== Plch2, 1-phosphatidylinositol 4,5-bisphosphate phosphodiesterase eta-2 in Mus musculus ==

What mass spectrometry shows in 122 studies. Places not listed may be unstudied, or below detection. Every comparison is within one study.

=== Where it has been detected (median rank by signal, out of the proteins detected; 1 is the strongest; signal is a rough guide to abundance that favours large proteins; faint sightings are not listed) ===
primary neurons — rank 2100 of 9200 (1 study)
cerebral cortex — rank 1900 of 6500 (10 studies, middle half 1600 to 2600)
thalamus — rank 2400 of 8800 (1 study)
nucleus accumbens — rank 1900 of 5400 (1 study)
prefrontal cortex — rank 1900 of 5600 (4 studies, 1600 to 2200)
hippocampus — rank 1700 of 4400 (34 studies, middle half 1300 to 2000)
brain — rank 2100 of 5800 (30 studies, middle half 1700 to 2600)
neural retina — rank 2400 of 6200 (2 studies, 2300 to 2400)
retina — rank 2200 of 4800 (7 studies, 1000 to 3200)
striatum — rank 2400 of 5700 (7 studies, 1300 to 2800)
olfactory bulb — rank 1900 of 3600 (3 studies, 1600 to 2300)
frontal cortex — rank 2500 of 5400 (2 studies, 2300 to 2700)
corpus callosum — rank 2400 of 5100 (2 studies, 2100 to 2700)
cerebellum — rank 2800 of 6600 (5 studies, 1900 to 3600)
cultured hippocampal neurons — rank 2400 of 4400 (1 study)
dentate gyrus — rank 2500 of 4700 (1 study)
ventral tegmental area — rank 2100 of 3200 (1 study)
hypothalamus — rank 2900 of 6200 (6 studies, 2000 to 3600)
cortex — rank 2700 of 5400 (2 studies, 2400 to 3100)
midbrain — rank 2700 of 5100 (1 study)
hippocampal neurons — rank 3600 of 7300 (2 studies, 3200 to 4000)
paw skin — rank 3800 of 6900 (2 studies, 3800 to 3900)
liver — rank 4700 of 11000 (1 study)
kidney — rank 4600 of 8200 (2 studies, 4000 to 5200)
spinal cord — rank 4300 of 6900 (1 study)
forebrain — rank 5000 of 7600 (1 study)
bone marrow-derived macrophages — rank 5200 of 7800 (1 study)

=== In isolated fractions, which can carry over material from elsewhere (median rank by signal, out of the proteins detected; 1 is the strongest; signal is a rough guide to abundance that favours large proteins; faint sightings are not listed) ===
primary hepatocytes, culture medium — rank 300 of 2900 (1 study)
cerebral cortex, synaptoneurosomes — rank 1000 of 8600 (1 study)
hippocampus, cytosol — rank 1600 of 7800 (1 study)
hippocampus, synaptosomes — rank 1500 of 6400 (2 studies, 1100 to 1800)
brain, synaptoneurosomes — rank 1300 of 4300 (1 study)
cerebral cortex, synaptosomes — rank 1800 of 6400 (2 studies, 1400 to 2200)
cerebral cortex, cytosol — rank 2400 of 8200 (1 study)

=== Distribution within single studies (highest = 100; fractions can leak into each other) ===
brain 100, kidney 20, liver 15
brain 100, liver 30, kidney 25
brain 100, large intestine 22, stomach 19
septum 100, hippocampus 100, olfactory bulb 90, frontal cortex 66, down to cerebellum 35

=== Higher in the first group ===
4 weeks vs 1 week of age — brain of C57BL/6J mice — 2x (n=9)

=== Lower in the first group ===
rod-specific Vhl knockout vs control — photoreceptor segments of retinas from 2.5-month-old mice — 1.8x (n=6)

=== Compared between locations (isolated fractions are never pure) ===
cerebellum vs frontal cortex — Mus musculus — 1.9x lower (n=8)
hippocampus vs cerebral cortex — Mus musculus — 1.5x higher (n=16)
kidney vs brain — Mus musculus — 5x lower (n=2)
kidney vs brain — Mus musculus — 4.1x lower (n=2)
liver vs brain — Mus musculus — 6.8x lower (n=2)
liver vs brain — Mus musculus — 3.3x lower (n=2)

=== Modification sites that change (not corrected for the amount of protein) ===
S1001 phosphorylation (A2AP18): pilocarpine-induced status epilepticus vs mock treatment, both 4 h after, diazepam given to both — hippocampus of adult male C57BL/6N mice — 1.5x lower (n=4)
S1003 phosphorylation (A2AP18): pilocarpine-induced status epilepticus vs mock treatment, both 4 h after, diazepam given to both — hippocampus of adult male C57BL/6N mice — 1.5x lower (n=4)
S1021 phosphorylation (A2AP18): pilocarpine-induced status epilepticus vs mock treatment, both 4 h after, diazepam given to both — hippocampus of adult male C57BL/6N mice — 1.7x lower (n=4)
S708 phosphorylation (A2AP18): pilocarpine-induced status epilepticus vs mock treatment, both 4 h after, diazepam given to both — hippocampus of adult male C57BL/6N mice — 1.5x lower (n=4)
S987 phosphorylation (A2AP18): high KCl (56 mM, 5 min) vs low KCl (5.6 mM, 5 min) — cultured hippocampal neurons from mouse embryos (DIV21) — 1.5x higher (n=4)
T1010 phosphorylation (A2AP18): high KCl (56 mM, 5 min) vs low KCl (5.6 mM, 5 min) — cultured hippocampal neurons from mouse embryos (DIV21) — 1.5x higher (n=4)
T983 phosphorylation (A2AP18): pilocarpine-induced status epilepticus vs mock treatment, both 4 h after, diazepam given to both — hippocampus of adult male C57BL/6N mice — 1.4x lower (n=4)